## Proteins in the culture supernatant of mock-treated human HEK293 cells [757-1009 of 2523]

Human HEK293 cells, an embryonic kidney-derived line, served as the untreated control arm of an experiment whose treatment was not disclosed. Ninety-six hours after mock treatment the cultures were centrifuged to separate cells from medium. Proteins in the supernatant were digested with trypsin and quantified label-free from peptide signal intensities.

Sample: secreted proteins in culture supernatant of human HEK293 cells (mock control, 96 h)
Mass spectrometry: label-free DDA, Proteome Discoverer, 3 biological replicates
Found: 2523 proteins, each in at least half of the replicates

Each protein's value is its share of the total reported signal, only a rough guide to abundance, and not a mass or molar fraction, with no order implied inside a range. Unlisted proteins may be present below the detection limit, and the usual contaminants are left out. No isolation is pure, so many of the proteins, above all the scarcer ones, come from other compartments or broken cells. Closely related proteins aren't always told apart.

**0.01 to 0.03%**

| gene | description |
| --- | --- |
| AAMDC | Mth938 domain-containing protein |
| AASDHPPT | L-aminoadipate-semialdehyde dehydrogenase-phosphopantetheinyl transferase |
| ABHD14B | Putative protein-lysine deacylase ABHD14B |
| ACOT7 | Cytosolic acyl coenzyme A thioester hydrolase |
| ACYP1 | Acylphosphatase-1 |
| ADAM15 | Disintegrin and metalloproteinase domain-containing protein 15 |
| ADAM9 | Disintegrin and metalloproteinase domain-containing protein 9 |
| ADSS2 | Adenylosuccinate synthetase isozyme 2 |
| ALYREF | THO complex subunit 4 |
| ANXA1 | Annexin A1 |
| ANXA7 | Annexin A7 |
| ARPC1A | Actin-related protein 2/3 complex subunit 1A |
| ARPC3 | Actin-related protein 2/3 complex subunit 3 |
| BCAP31 | B-cell receptor-associated protein 31 |
| BLVRA | Biliverdin reductase A |
| BLVRB | Flavin reductase (NADPH) |
| BPNT1 | 3'(2'),5'-bisphosphate nucleotidase 1 |
| CALD1 | Caldesmon |
| CAPZA2 | F-actin-capping protein subunit alpha-2 |
| CASP3 | Caspase-3 |
| CBR1 | Carbonyl reductase [NADPH] 1 |
| CCAR2 | Cell cycle and apoptosis regulator protein 2 |
| CCDC43 | Coiled-coil domain-containing protein 43 |
| CCN1 | CCN family member 1 |
| CD55 | Complement decay-accelerating factor |
| CD99 | CD99 antigen |
| CEP170 | Centrosomal protein of 170 kDa |
| CHST14 | Carbohydrate sulfotransferase 14 |
| CKAP5 | Cytoskeleton-associated protein 5 |
| CMPK1 | UMP-CMP kinase |
| CNDP2 | Cytosolic non-specific dipeptidase |
| COL25A1 | Collagen alpha-1(XXV) chain |
| COPB1 | Coatomer subunit beta |
| COPS2 | COP9 signalosome complex subunit 2 |
| CSDE1 | Cold shock domain-containing protein E1 |
| CTNNA1 | Catenin alpha-1 |
| CTPS2/CTPS1 | CTP synthase 2 |
| CTSD | Cathepsin D |
| CZIB | CXXC motif containing zinc binding protein |
| DCHS1 | Protocadherin-16 |
| DCXR | L-xylulose reductase |
| DDAH1 | N(G),N(G)-dimethylarginine dimethylaminohydrolase 1 |
| DDX19A | ATP-dependent RNA helicase DDX19A |
| DDX42 | ATP-dependent RNA helicase DDX42 |
| DDX6 | Probable ATP-dependent RNA helicase DDX6 |
| DHX15 | ATP-dependent RNA helicase DHX15 |
| DNAJA2 | DnaJ homolog subfamily A member 2 |
| DNAJC9 | DnaJ homolog subfamily C member 9 |
| DSC2 | Desmocollin-2 |
| EIF3F | Eukaryotic translation initiation factor 3 subunit F |
| EIF4A3 | Eukaryotic initiation factor 4A-III |
| EIF4H | Eukaryotic translation initiation factor 4H |
| EIF5 | Eukaryotic translation initiation factor 5 |
| EIF5B | Eukaryotic translation initiation factor 5B |
| EIF6 | Eukaryotic translation initiation factor 6 |
| EPHA6 | Ephrin type-A receptor 6 |
| ERH | Enhancer of rudimentary homolog |
| EXT1 | Exostosin-1 |
| EXT2 | Exostosin-2 |
| FAF1 | FAS-associated factor 1 |
| FARSA | Phenylalanine--tRNA ligase alpha subunit |
| FAT1 | Protocadherin Fat 1 |
| FNDC1 | Fibronectin type III domain-containing protein 1 |
| FRAS1 | Extracellular matrix organizing protein FRAS1 |
| GFPT1 | Glutamine--fructose-6-phosphate aminotransferase [isomerizing] 1 |
| GNAI2/GNAS/GNA13/… | Guanine nucleotide-binding protein G(i) subunit alpha-2 |
| GNAQ/GNA13/GNA11 | Guanine nucleotide-binding protein G(q) subunit alpha |
| GPHN | Gephyrin |
| GSTM3/GSTM2 | Glutathione S-transferase Mu 3 |
| HAGH | Hydroxyacylglutathione hydrolase, mitochondrial |
| HCFC1 | Host cell factor 1 |
| HK1 | Hexokinase-1 |
| HLA-C | HLA class I histocompatibility antigen, C alpha chain |
| HMBS | Porphobilinogen deaminase |
| HMGB1 | High mobility group protein B1 |
| IGFBP7 | Insulin-like growth factor-binding protein 7 |
| INHBB | Inhibin beta B chain |
| IPO9 | Importin-9 |
| IRGQ | Immunity-related GTPase family Q protein |
| IST1 | IST1 homolog |
| ISYNA1 | Inositol-3-phosphate synthase 1 |
| KLC1 | Kinesin light chain 1 |
| LAP3 | Cytosol aminopeptidase |
| LARP1 | La-related protein 1 |
| LRBA | Lipopolysaccharide-responsive and beige-like anchor protein |
| LRRFIP1 | Leucine-rich repeat flightless-interacting protein 1 |
| LSM3 | U6 snRNA-associated Sm-like protein LSm3 |
| LSM7 | U6 snRNA-associated Sm-like protein LSm7 |
| LZTFL1 | Leucine zipper transcription factor-like protein 1 |
| MACROH2A1 | Core histone macro-H2A.1 |
| MAD2L1 | Mitotic spindle assembly checkpoint protein MAD2A |
| MARS1 | Methionine--tRNA ligase, cytoplasmic |
| MAT2A | S-adenosylmethionine synthase isoform type-2 |
| MDC1 | Mediator of DNA damage checkpoint protein 1 |
| METRNL | Meteorin-like protein |
| MT1X/MT2A | Metallothionein-1X |
| MTR | Methionine synthase |
| NAA10 | N-alpha-acetyltransferase 10 |
| NCR3LG1 | Natural cytotoxicity triggering receptor 3 ligand 1 |
| NEU1 | Sialidase-1 |
| NHERF1 | Na(+)/H(+) exchange regulatory cofactor NHE-RF1 |
| NME2 | Nucleoside diphosphate kinase B |
| NOMO2 | BOS complex subunit NOMO2 |
| NPTX2 | Neuronal pentraxin-2 |
| NSF | Vesicle-fusing ATPase |
| NUDT5 | ADP-sugar pyrophosphatase |
| OXSR1 | Serine/threonine-protein kinase OSR1 |
| PABPN1 | Polyadenylate-binding protein 2 |
| PAFAH1B3 | Platelet-activating factor acetylhydrolase IB subunit alpha1 |
| PAIP1 | Polyadenylate-binding protein-interacting protein 1 |
| PAK1/PAK2 | Serine/threonine-protein kinase PAK 1 |
| PAK2 | Serine/threonine-protein kinase PAK 2 |
| PBDC1 | Protein PBDC1 |
| PCSK5 | Proprotein convertase subtilisin/kexin type 5 |
| PDGFA | Platelet-derived growth factor subunit A |
| PDIA6 | Protein disulfide-isomerase A6 |
| PDLIM5 | PDZ and LIM domain protein 5 |
| PGLS | 6-phosphogluconolactonase |
| PLEC | Plectin |
| PLIN3 | Perilipin-3 |
| PPCS | Phosphopantothenate--cysteine ligase |
| PPID | Peptidyl-prolyl cis-trans isomerase D |
| PPM1G | Protein phosphatase 1G |
| PPP1CA/PPP1CC | Serine/threonine-protein phosphatase PP1-alpha catalytic subunit |
| PRDX3 | Thioredoxin-dependent peroxide reductase, mitochondrial |
| PRDX5 | Peroxiredoxin-5, mitochondrial |
| PRKAR2A | cAMP-dependent protein kinase type II-alpha regulatory subunit |
| PRPS2/PRPS1 | Ribose-phosphate pyrophosphokinase 2 |
| PRPSAP2 | Phosphoribosyl pyrophosphate synthase-associated protein 2 |
| PSMC3 | 26S proteasome regulatory subunit 6A |
| PSMD10 | 26S proteasome non-ATPase regulatory subunit 10 |
| PSMD12 | 26S proteasome non-ATPase regulatory subunit 12 |
| PSMD14 | 26S proteasome non-ATPase regulatory subunit 14 |
| PSMD7 | 26S proteasome non-ATPase regulatory subunit 7 |
| PSMD8 | 26S proteasome non-ATPase regulatory subunit 8 |
| PTGR1 | Prostaglandin reductase 1 |
| PTRHD1 | Putative peptidyl-tRNA hydrolase PTRHD1 |
| PUDP | Pseudouridine-5'-phosphatase |
| QPCT | Glutaminyl-peptide cyclotransferase |
| RAB5C/RAB5A/RAB5B | Ras-related protein Rab-5C |
| RANGAP1 | Ran GTPase-activating protein 1 |
| RNPEP | Aminopeptidase B |
| ROCK2 | Rho-associated protein kinase 2 |
| RPL11 | Large ribosomal subunit protein uL5 |
| RPL17 | Large ribosomal subunit protein uL22 |
| RPL26/RPL26L1 | Large ribosomal subunit protein uL24 |
| RPL27A | Large ribosomal subunit protein uL15 |
| RPL28 | Large ribosomal subunit protein eL28 |
| RPL4 | Large ribosomal subunit protein uL4 |
| RPS15 | Small ribosomal subunit protein uS19 |
| RPS17 | Small ribosomal subunit protein eS17 |
| RPS26 | Small ribosomal subunit protein eS26 |
| RPS8 | Small ribosomal subunit protein eS8 |
| RRM2 | Ribonucleoside-diphosphate reductase subunit M2 |
| RTRAF | RNA transcription, translation and transport factor protein |
| SARS1 | Serine--tRNA ligase, cytoplasmic |
| SCRN1 | Secernin-1 |
| SEPTIN8/SEPTIN6/SEPTIN7/… | Septin-8 |
| SERPINI1 | Neuroserpin |
| SH3BGRL | Adapter SH3BGRL |
| SHMT1 | Serine hydroxymethyltransferase, cytosolic |
| SHTN1 | Shootin-1 |
| SKP1 | S-phase kinase-associated protein 1 |
| SNRPA1 | U2 small nuclear ribonucleoprotein A' |
| SNRPB2 | U2 small nuclear ribonucleoprotein B'' |
| SNRPF | Small nuclear ribonucleoprotein F |
| SNX3 | Sorting nexin-3 |
| SNX5 | Sorting nexin-5 |
| SORD | Sorbitol dehydrogenase |
| SRM | Spermidine synthase |
| SRRT | Serrate RNA effector molecule homolog |
| SRSF1 | Serine/arginine-rich splicing factor 1 |
| SRSF6/SRSF4 | Serine/arginine-rich splicing factor 6 |
| SYAP1 | Synapse-associated protein 1 |
| TES | Testin |
| TFPI | Tissue factor pathway inhibitor |
| TGFBR3 | Transforming growth factor beta receptor type 3 |
| THOP1 | Thimet oligopeptidase |
| THRAP3 | Thyroid hormone receptor-associated protein 3 |
| TNPO1 | Transportin-1 |
| TPR | Nucleoprotein TPR |
| TTC1 | Tetratricopeptide repeat protein 1 |
| UBE2D1/UBE2D3 | Ubiquitin-conjugating enzyme E2 D1 |
| UBE2V2 | Ubiquitin-conjugating enzyme E2 variant 2 |
| UFL1 | E3 UFM1-protein ligase 1 |
| USP14 | Ubiquitin carboxyl-terminal hydrolase 14 |
| USP7 | Ubiquitin carboxyl-terminal hydrolase 7 |
| USP9X | Ubiquitin carboxyl-terminal hydrolase 9X |
| XPNPEP1 | Xaa-Pro aminopeptidase 1 |
| ZPR1 | Zinc finger protein ZPR1 |
| ZRANB2 | Zinc finger Ran-binding domain-containing protein 2 |

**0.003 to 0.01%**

| symbol | protein |
| --- | --- |
| ACIN1 | Apoptotic chromatin condensation inducer in the nucleus |
| ADGRL3 | Adhesion G protein-coupled receptor L3 |
| AHNAK | Neuroblast differentiation-associated protein AHNAK |
| AKR7A2 | Aflatoxin B1 aldehyde reductase member 2 |
| B4GALT4 | Beta-1,4-galactosyltransferase 4 |
| CDH4 | Cadherin-4 |
| CGA | Glycoprotein hormones alpha chain |
| CHMP5 | Charged multivesicular body protein 5 |
| CMBL | Carboxymethylenebutenolidase homolog |
| COPS5 | COP9 signalosome complex subunit 5 |
| DDAH2/DDAH1 | Putative hydrolase DDAH2 |
| DDI2 | Protein DDI1 homolog 2 |
| DDX21 | Nucleolar RNA helicase 2 |
| DHFR | Dihydrofolate reductase |
| DTD1 | D-aminoacyl-tRNA deacylase 1 |
| DTYMK | Thymidylate kinase |
| EDIL3 | EGF-like repeat and discoidin I-like domain-containing protein 3 |
| EIF4E | Eukaryotic translation initiation factor 4E |
| EPB41/EPB41L3 | Protein 4.1 |
| GAL | Galanin peptides |
| GALNT1 | Polypeptide N-acetylgalactosaminyltransferase 1 |
| GAS6 | Growth arrest-specific protein 6 |
| GNB1 | Guanine nucleotide-binding protein G(I)/G(S)/G(T) subunit beta-1 |
| GNG5 | Guanine nucleotide-binding protein G(I)/G(S)/G(O) subunit gamma-5 |
| GPX3 | Glutathione peroxidase 3 |
| HAPLN3 | Hyaluronan and proteoglycan link protein 3 |
| HLA-A | HLA class I histocompatibility antigen, A alpha chain |
| HMGB3 | High mobility group protein B3 |
| HUWE1 | E3 ubiquitin-protein ligase HUWE1 |
| IGFBP5 | Insulin-like growth factor-binding protein 5 |
| IMPA1 | Inositol monophosphatase 1 |
| LANCL1 | Glutathione S-transferase LANCL1 |
| LGMN | Legumain |
| MAGED2 | Melanoma-associated antigen D2 |
| MCM7 | DNA replication licensing factor MCM7 |
| MEGF8 | Multiple epidermal growth factor-like domains protein 8 |
| MKI67 | Proliferation marker protein Ki-67 |
| MTAP | S-methyl-5'-thioadenosine phosphorylase |
| NAXE | NAD(P)H-hydrate epimerase |
| NEO1 | Neogenin |
| NIT2 | Omega-amidase NIT2 |
| OSBP | Oxysterol-binding protein 1 |
| PCBD1 | Pterin-4-alpha-carbinolamine dehydratase |
| PEPD | Xaa-Pro dipeptidase |
| PHB1 | Prohibitin 1 |
| PHF5A | PHD finger-like domain-containing protein 5A |
| PPT1 | Palmitoyl-protein thioesterase 1 |
| PRCP | Lysosomal Pro-X carboxypeptidase |
| PTGFRN | Prostaglandin F2 receptor negative regulator |
| RCN1 | Reticulocalbin-1 |
| REXO2 | Oligoribonuclease, mitochondrial |
| RPL34 | Large ribosomal subunit protein eL34 |
| RRM1 | Ribonucleoside-diphosphate reductase large subunit |
| SAAL1 | Protein SAAL1 |
| SCP2 | Sterol carrier protein 2 |
| SEC24C | Protein transport protein Sec24C |
| SELENOP | Selenoprotein P |
| SF3A2 | Splicing factor 3A subunit 2 |
| STX12 | Syntaxin-12 |
| TIPRL | TIP41-like protein |
| VPS29 | Vacuolar protein sorting-associated protein 29 |
| WBP2 | WW domain-binding protein 2 |